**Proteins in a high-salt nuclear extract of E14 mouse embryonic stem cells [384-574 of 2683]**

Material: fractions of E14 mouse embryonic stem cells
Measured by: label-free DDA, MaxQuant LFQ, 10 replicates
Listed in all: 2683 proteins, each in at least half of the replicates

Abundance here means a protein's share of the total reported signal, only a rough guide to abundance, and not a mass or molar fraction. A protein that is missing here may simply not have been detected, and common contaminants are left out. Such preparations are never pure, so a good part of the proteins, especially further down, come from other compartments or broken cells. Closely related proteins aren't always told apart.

384. Small ribosomal subunit protein eS19 (Rps19)	0.047%, usual location: cytoplasm and nucleus
385. RNA-binding protein FXR1 (Fxr1)	0.047%, usual location: cytoplasm and cytoplasmic ribonucleoprotein granule
386. Vigilin (Hdlbp)	0.046%, usual location: cytoplasm and nucleus
387. Tropomyosin alpha-3 chain (Tpm3)	0.046%, usual location: cytoplasm and cytoskeleton
388. 14-3-3 protein theta (Ywhaq)	0.046%, usual location: cytoplasm
389. Large ribosomal subunit protein uL6 (Rpl9)	0.046%, usual location: cytoplasm
390. Polyadenylate-binding protein 2 (Pabpn1)	0.045%, usual location: cytoplasm and nucleus
391. Aspartate aminotransferase, mitochondrial (Got2)	0.045%, usual location: mitochondrion and cell membrane
392. Proline-, glutamic acid- and leucine-rich protein 1 (Pelp1)	0.045%, usual location: nucleus and nucleolus
393. Mortality factor 4-like protein 1 (Morf4l1)	0.045%, usual location: nucleus
394. SWI/SNF-related matrix-associated actin-dependent regulator of chromatin subfamily E member 1 (Smarce1)	0.045%, usual location: nucleus
395. Protein disulfide-isomerase A4 (Pdia4)	0.045%, usual location: endoplasmic reticulum and melanosome
396. Cysteine and glycine-rich protein 1 (Csrp1)	0.045%, usual location: nucleus
397. Small ribosomal subunit protein uS9 (Rps16)	0.045%, usual location: cytoplasm and nucleus
398. Protein Red (Ik)	0.045%, usual location: nucleus and nucleoplasm
399. Myelin expression factor 2 (Myef2)	0.045%, usual location: nucleus
400. U3 small nucleolar RNA-interacting protein 2 (Rrp9)	0.045%, usual location: nucleus and nucleolus
401. Cleavage stimulation factor subunit 3 (Cstf3)	0.045%, usual location: nucleus
402. Chromosome-associated kinesin KIF4 (Kif4)	0.045%, usual location: nucleus and chromosome
403. Hexokinase-2 (Hk2)	0.044%, usual location: mitochondrion and cytoplasm
404. Dynein light chain 2, cytoplasmic (Dynll2)	0.044%, usual location: cytoplasm and cytoskeleton
405. Arginine--tRNA ligase, cytoplasmic (Rars1)	0.044%, usual location: cytoplasm and cytosol
406. Metastasis-associated protein MTA1 (Mta1)	0.044%, usual location: nucleus and cytoplasm
407. Lysine--tRNA ligase (Kars1)	0.044%, usual location: cytoplasm and cytosol
408. Histone H1.5 (H1-5)	0.044%, usual location: nucleus and chromosome
409. Large ribosomal subunit protein uL23 (Rpl23a)	0.044%, usual location: cytoplasm and nucleus
410. Bifunctional phosphoribosylaminoimidazole carboxylase/phosphoribosylaminoimidazole succinocarboxamide synthetase (Paics)	0.044%
411. Coatomer subunit beta' (Copb2)	0.044%, usual location: cytoplasm and cytosol
412. Phosphoglycerate mutase 1 (Pgam1)	0.044%
413. Transcription elongation factor SPT5 (Supt5h)	0.043%, usual location: nucleus
414. RNA-binding protein EWS (Ewsr1)	0.043%, usual location: nucleus and cytoplasm
415. Pre-mRNA-splicing factor SPF27 (Bcas2)	0.043%, usual location: nucleus and nucleolus
416. U4/U6 small nuclear ribonucleoprotein Prp3 (Prpf3)	0.043%, usual location: nucleus
417. Transcription elongation factor SPT6 (Supt6h)	0.043%, usual location: nucleus
418. Large ribosomal subunit protein eL6 (Rpl6)	0.043%, usual location: cytoplasm and cytosol
419. Cytochrome c, somatic (Cycs)	0.043%, usual location: mitochondrion
420. Rab GDP dissociation inhibitor beta (Gdi2)	0.043%, detected in 9 of 10, usual location: cytoplasm and membrane
421. Protein dpy-30 homolog (Dpy30)	0.042%, usual location: nucleus and Golgi
422. Small nuclear ribonucleoprotein F (Snrpf)	0.042%, usual location: cytoplasm and cytosol
423. p21-activated protein kinase-interacting protein 1 (Pak1ip1)	0.042%, usual location: nucleus and nucleolus
424. Y-box-binding protein 3 (Ybx3)	0.042%, usual location: cytoplasm and nucleus
425. Ubiquitin carboxyl-terminal hydrolase 7 (Usp7)	0.042%, usual location: nucleus and cytoplasm
426. Ribosomal L1 domain-containing protein 1 (Rsl1d1)	0.042%, usual location: nucleus and nucleolus
427. Cleavage and polyadenylation specificity factor subunit 2 (Cpsf2)	0.042%, usual location: nucleus
428. Parafibromin (Cdc73)	0.042%, usual location: nucleus
429. Origin recognition complex subunit 3 (Orc3)	0.041%, usual location: nucleus and chromosome
430. Sister chromatid cohesion protein PDS5 homolog B (Pds5b)	0.041%, usual location: nucleus
431. Small ribosomal subunit protein eS10 (Rps10)	0.041%, usual location: cytoplasm and nucleus
432. Eukaryotic translation initiation factor 3 subunit C (Eif3c)	0.041%, usual location: cytoplasm
433. Aconitate hydratase, mitochondrial (Aco2)	0.041%, detected in 9 of 10, usual location: mitochondrion
434. Exportin-2 (Cse1l)	0.041%, usual location: cytoplasm and nucleus
435. Pinin (Pnn)	0.041%, usual location: nucleus and cell junction
436. Pyruvate dehydrogenase E1 component subunit beta, mitochondrial (Pdhb)	0.041%, usual location: mitochondrion
437. POU domain, class 5, transcription factor 1 (Pou5f1)	0.041%, usual location: cytoplasm and nucleus
438. Ras GTPase-activating protein-binding protein 2 (G3bp2)	0.041%, usual location: cytoplasm and stress granule
439. Cleavage stimulation factor subunit 1 (Cstf1)	0.041%, usual location: nucleus
440. Heterogeneous nuclear ribonucleoprotein L-like (Hnrnpll)	0.041%
441. Replication protein A 70 kDa DNA-binding subunit (Rpa1)	0.041%, usual location: nucleus and pml body
442. Heterogeneous nuclear ribonucleoprotein D-like (Hnrnpdl)	0.041%, usual location: nucleus and cytoplasm
443. Glycylpeptide N-tetradecanoyltransferase 1 (Nmt1)	0.041%, usual location: cytoplasm and cytosol
444. Small ribosomal subunit protein eS6 (Rps6)	0.04%, usual location: cytoplasm and nucleus
445. Protein ELYS (Ahctf1)	0.04%, usual location: chromosome and centromere
446. Eukaryotic translation initiation factor 3 subunit D (Eif3d)	0.04%, usual location: cytoplasm
447. Splicing factor 45 (Rbm17)	0.04%, usual location: nucleus
448. Sodium/potassium-transporting ATPase subunit alpha-1 (Atp1a1)	0.04%, usual location: cell membrane and basolateral cell membrane
449. Nucleoplasmin-3 (Npm3)	0.04%, usual location: nucleus and nucleolus
450. Pyruvate dehydrogenase E1 component subunit alpha, somatic form, mitochondrial (Pdha1)	0.04%, usual location: mitochondrion
451. Protein arginine N-methyltransferase 1 (Prmt1)	0.04%, usual location: nucleus and nucleoplasm
452. Coatomer subunit beta (Copb1)	0.04%, usual location: cytoplasm and Golgi
453. Kinesin-like protein KIF20B (Kif20b)	0.04%, usual location: nucleus and cytoplasm
454. Steroid hormone receptor ERR2 (Esrrb)	0.04%, usual location: nucleus and cytoplasm
455. Histone-lysine N-methyltransferase EZH2 (Ezh2)	0.04%, usual location: nucleus and chromosome
456. Symplekin (Sympk)	0.039%, usual location: cytoplasm and cytoskeleton
457. Serine/threonine-protein kinase PLK1 (Plk1)	0.039%, usual location: nucleus and chromosome
458. Small nuclear ribonucleoprotein E (Snrpe)	0.039%, usual location: cytoplasm and cytosol
459. SUMO-conjugating enzyme UBC9 (Ube2i)	0.039%, usual location: nucleus and cytoplasm
460. Large ribosomal subunit protein eL22 (Rpl22)	0.039%, usual location: cytoplasm
461. THO complex subunit 2 (Thoc2)	0.039%, usual location: nucleus and cytoplasm
462. Mesencephalic astrocyte-derived neurotrophic factor (Manf)	0.039%, usual location: secreted and endoplasmic reticulum
463. Zinc finger protein ubi-d4 (Dpf2)	0.039%, usual location: nucleus and cytoplasm
464. Small ribosomal subunit protein uS13 (Rps18)	0.039%, usual location: cytoplasm
465. S-phase kinase-associated protein 1 (Skp1)	0.039%
466. Large ribosomal subunit protein eL8 (Rpl7a)	0.039%, usual location: cytoplasm
467. Myosin-9 (Myh9)	0.039%, usual location: cytoplasm and cytoskeleton
468. Splicing factor 3A subunit 2 (Sf3a2)	0.038%, usual location: nucleus
469. Nuclear pore complex protein Nup160 (Nup160)	0.038%, usual location: nucleus and nuclear pore complex
470. Vesicle-fusing ATPase (Nsf)	0.038%, usual location: cytoplasm
471. Large ribosomal subunit protein uL10 (Rplp0)	0.038%, usual location: nucleus and cytoplasm
472. Regulator of nonsense transcripts 1 (Upf1)	0.038%, usual location: cytoplasm and p-body
473. Enhancer of mRNA-decapping protein 4 (Edc4)	0.038%, usual location: cytoplasm and p-body
474. Cytosol aminopeptidase (Lap3)	0.038%, detected in 7 of 10, usual location: cytoplasm
475. Serine-threonine kinase receptor-associated protein (Strap)	0.038%, usual location: cytoplasm and nucleus
476. Origin recognition complex subunit 1 (Orc1)	0.038%, usual location: nucleus
477. Putative RNA-binding protein Luc7-like 1 (Luc7l)	0.038%
478. WD repeat-containing protein 1 (Wdr1)	0.038%, usual location: cytoplasm and cytoskeleton
479. Peroxisomal multifunctional enzyme type 2 (Hsd17b4)	0.038%, usual location: peroxisome
480. SWI/SNF-related matrix-associated actin-dependent regulator of chromatin subfamily B member 1 (Smarcb1)	0.038%, usual location: nucleus
481. Kinesin-like protein KIF2A (Kif2a)	0.038%, usual location: cytoplasm and cytoskeleton
482. LIM domain and actin-binding protein 1 (Lima1)	0.037%, usual location: cytoplasm and cell junction
483. Cold shock domain-containing protein E1 (Csde1)	0.037%, usual location: cytoplasm and stress granule
484. Calreticulin (Calr)	0.037%, usual location: endoplasmic reticulum and cytoplasm
485. Aspartate--tRNA ligase, cytoplasmic (Dars1)	0.037%, usual location: cytoplasm
486. 28S rRNA (cytosine-C(5))-methyltransferase (Nop2)	0.037%, usual location: nucleus and nucleolus
487. Calnexin (Canx)	0.037%, usual location: endoplasmic reticulum and mitochondrion
488. RING1 and YY1-binding protein (Rybp)	0.037%, usual location: nucleus and cytoplasm
489. Importin subunit alpha-4 (Kpna3)	0.037%, usual location: cytoplasm and nucleus
490. Tyrosine--tRNA ligase, cytoplasmic (Yars1)	0.037%, usual location: cytoplasm and nucleus
491. Large ribosomal subunit protein eL30 (Rpl30)	0.037%, usual location: cytoplasm
492. Zinc finger CCCH domain-containing protein 11A (Zc3h11a)	0.037%, usual location: nucleus
493. Cell division cycle protein 27 homolog (Cdc27)	0.037%, usual location: nucleus and cytoplasm
494. Large ribosomal subunit protein uL11 (Rpl12)	0.037%, usual location: cytoplasm
495. THO complex subunit 1 (Thoc1)	0.036%, usual location: nucleus and nucleoplasm
496. eIF5-mimic protein 2 (Bzw1)	0.036%
497. Large ribosomal subunit protein uL22 (Rpl17)	0.036%, usual location: cytoplasm
498. Importin-5 (Ipo5)	0.036%, usual location: cytoplasm and nucleus
499. Histone deacetylase complex subunit SAP18 (Sap18)	0.036%, usual location: nucleus and cytoplasm
500. Hepatoma-derived growth factor-related protein 2 (Hdgfl2)	0.036%, usual location: cytoplasm and nucleus
501. Flap endonuclease 1 (Fen1)	0.036%, usual location: nucleus and nucleolus
502. Wings apart-like protein homolog (Wapl)	0.036%, usual location: nucleus and chromosome
503. Eukaryotic translation initiation factor 3 subunit L (Eif3l)	0.036%, usual location: cytoplasm
504. PRKC apoptosis WT1 regulator protein (Pawr)	0.036%, usual location: cytoplasm and nucleus
505. 2-oxoglutarate dehydrogenase complex component E1 (Ogdh)	0.036%, usual location: mitochondrion and nucleus
506. Protein mago nashi homolog (Magoh/Magohb)	0.036%, usual location: nucleus and cytoplasm
507. Large ribosomal subunit protein uL14 (Rpl23)	0.036%, usual location: cytoplasm
508. Eukaryotic translation initiation factor 4H (Eif4h)	0.035%, usual location: cytoplasm and perinuclear region
509. Zinc finger RNA-binding protein (Zfr)	0.035%, usual location: nucleus and cytoplasm
510. Polyribonucleotide nucleotidyltransferase 1, mitochondrial (Pnpt1)	0.035%, usual location: cytoplasm and mitochondrion
511. Eukaryotic translation initiation factor 4B (Eif4b)	0.035%
512. Large ribosomal subunit protein uL18 (Rpl5)	0.035%, usual location: cytoplasm and nucleus
513. DNA-directed RNA polymerase II subunit RPB1 (Polr2a)	0.035%, usual location: nucleus and cytoplasm
514. Lon protease homolog, mitochondrial (Lonp1)	0.035%, usual location: mitochondrion
515. CUGBP Elav-like family member 1 (Celf1)	0.035%, usual location: nucleus and cytoplasm
516. Small ribosomal subunit protein eS25 (Rps25)	0.035%, usual location: cytoplasm
517. Actin-related protein 2/3 complex subunit 2 (Arpc2)	0.035%, usual location: cytoplasm and cytoskeleton
518. Peptidylprolyl isomerase domain and WD repeat-containing protein 1 (Ppwd1)	0.035%, usual location: nucleus
519. Lamin-B1 (Lmnb1)	0.035%, usual location: nucleus
520. Sarcoplasmic/endoplasmic reticulum calcium ATPase 2 (Atp2a2)	0.035%, usual location: endoplasmic reticulum and sarcoplasmic reticulum membrane
521. Ribosome-binding protein 1 (Rrbp1)	0.034%, usual location: endoplasmic reticulum
522. E3 ubiquitin-protein ligase RING2 (Rnf2)	0.034%, usual location: nucleus and cytoplasm
523. Small nuclear ribonucleoprotein G (Snrpg)	0.034%, usual location: cytoplasm and cytosol
524. Coronin-1B (Coro1b)	0.034%, usual location: cytoplasm and cytoskeleton
525. 5'-3' exoribonuclease 2 (Xrn2)	0.034%, usual location: nucleus and nucleolus
526. SWI/SNF-related matrix-associated actin-dependent regulator of chromatin subfamily A containing DEAD/H box 1 (Smarcad1)	0.034%, usual location: nucleus and chromosome
527. Nuclear pore complex protein Nup85 (Nup85)	0.034%, usual location: nucleus and nuclear pore complex
528. Large ribosomal subunit protein uL1 (Rpl10a)	0.034%, usual location: cytoplasm
529. Trifunctional purine biosynthetic protein adenosine-3 (Gart)	0.034%
530. Protein Jumonji (Jarid2)	0.034%, usual location: nucleus
531. Vacuolar protein sorting-associated protein 35 (Vps35)	0.034%, usual location: cytoplasm and membrane
532. Coatomer subunit gamma-1 (Copg1)	0.034%, usual location: cytoplasm and cytosol
533. Small ribosomal subunit protein uS11 (Rps14)	0.034%, usual location: cytoplasm and nucleus
534. G2/mitotic-specific cyclin-B1 (Ccnb1)	0.034%, usual location: cytoplasm and nucleus
535. Large ribosomal subunit protein uL24 (Rpl26)	0.034%, usual location: cytoplasm
536. Cytoplasmic FMR1-interacting protein 1 (Cyfip1)	0.034%, usual location: cytoplasm and perinuclear region
537. Prothymosin alpha (Ptma)	0.033%, detected in 9 of 10, usual location: nucleus
538. Chromobox protein homolog 3 (Cbx3)	0.033%, usual location: nucleus
539. Integrator complex subunit 3 (Ints3)	0.033%, usual location: nucleus and cytoplasm
540. Cleavage and polyadenylation specificity factor subunit 3 (Cpsf3)	0.033%, usual location: nucleus
541. Ran-specific GTPase-activating protein (Ranbp1)	0.033%
542. Small ribosomal subunit protein uS15 (Rps13)	0.033%, usual location: cytoplasm and nucleus
543. RNA polymerase-associated protein CTR9 homolog (Ctr9)	0.033%, usual location: nucleus
544. Pre-mRNA 3'-end-processing factor FIP1 (Fip1l1)	0.033%, usual location: nucleus
545. Ubiquitin-like modifier-activating enzyme 1 (Uba1)	0.033%, detected in 9 of 10, usual location: cytoplasm and mitochondrion
546. SNW domain-containing protein 1 (Snw1)	0.033%, usual location: nucleus
547. RNA polymerase II-associated factor 1 homolog (Paf1)	0.033%, usual location: nucleus
548. DnaJ homolog subfamily C member 2 (Dnajc2)	0.032%, usual location: nucleus and cytoplasm
549. Replication factor C subunit 3 (Rfc3)	0.032%, usual location: nucleus
550. EH domain-containing protein 1 (Ehd1)	0.032%, usual location: recycling endosome membrane and early endosome membrane
551. DNA-directed RNA polymerase II subunit RPB2 (Polr2b)	0.032%, usual location: nucleus
552. Histone deacetylase 2 (Hdac2)	0.032%, usual location: nucleus and cytoplasm
553. ATP-dependent RNA helicase DDX3Y (Ddx3y)	0.032%, usual location: cytoplasm and nucleus
554. Aldehyde dehydrogenase, mitochondrial (Aldh2)	0.032%, detected in 9 of 10, usual location: mitochondrion
555. Eukaryotic translation initiation factor 1 (Eif1)	0.032%, usual location: cytoplasm
556. Serine/threonine-protein phosphatase 2A catalytic subunit alpha isoform (Ppp2ca)	0.032%, usual location: cytoplasm and nucleus
557. PHD finger-like domain-containing protein 5A (Phf5a)	0.032%, usual location: nucleus
558. Nuclear pore complex protein Nup214 (Nup214)	0.032%, usual location: nucleus and nuclear pore complex
559. Large ribosomal subunit protein P1 (Rplp1)	0.031%
560. Nuclear pore complex protein Nup107 (Nup107)	0.031%, usual location: nucleus and nuclear pore complex
561. Microtubule-associated protein 1B (Map1b)	0.031%, usual location: cytoplasm and cytoskeleton
562. Transcriptional repressor protein YY1 (Yy1)	0.031%, usual location: nucleus and cytoplasm
563. RNA-binding protein 15 (Rbm15)	0.031%, usual location: nucleus and nucleoplasm
564. Probable ATP-dependent RNA helicase DDX6 (Ddx6)	0.031%, usual location: cytoplasm and p-body
565. Heat shock 70 kDa protein 14 (Hspa14)	0.031%, usual location: cytoplasm and cytosol
566. Beta-catenin-like protein 1 (Ctnnbl1)	0.031%, usual location: nucleus
567. Ras GTPase-activating-like protein IQGAP1 (Iqgap1)	0.031%, usual location: cell membrane and nucleus
568. AP-2 complex subunit mu (Ap2m1)	0.031%, usual location: cell membrane and membrane
569. Probable ATP-dependent RNA helicase DDX47 (Ddx47)	0.031%, usual location: nucleus and nucleolus
570. ATP-dependent RNA helicase DDX18 (Ddx18)	0.031%, usual location: nucleus and nucleolus
571. Annexin A2 (Anxa2)	0.031%, usual location: secreted and extracellular space
572. Ankycorbin (Rai14)	0.03%, usual location: cytoplasm and cytoskeleton
573. DNA topoisomerase 2-beta (Top2b)	0.03%, usual location: nucleus and nucleolus
574. Serine/threonine-protein phosphatase PP1-beta catalytic subunit (Ppp1cb)	0.03%, usual location: cytoplasm and nucleus